== 30S ribosomal protein S12 (rpsL), Rhizobium favelukesii ==

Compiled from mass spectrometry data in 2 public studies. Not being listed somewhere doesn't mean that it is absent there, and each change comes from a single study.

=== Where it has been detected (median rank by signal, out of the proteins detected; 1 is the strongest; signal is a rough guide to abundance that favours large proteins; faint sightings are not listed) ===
cultured cells [rank 150 of 3300 (1 study)]

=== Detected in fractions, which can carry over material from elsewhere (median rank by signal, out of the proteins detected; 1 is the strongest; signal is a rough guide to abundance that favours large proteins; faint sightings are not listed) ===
cultured cells, membranes [rank 92 of 2800 (1 study)]
cultured cells, cytosol [rank 130 of 1800 (1 study)]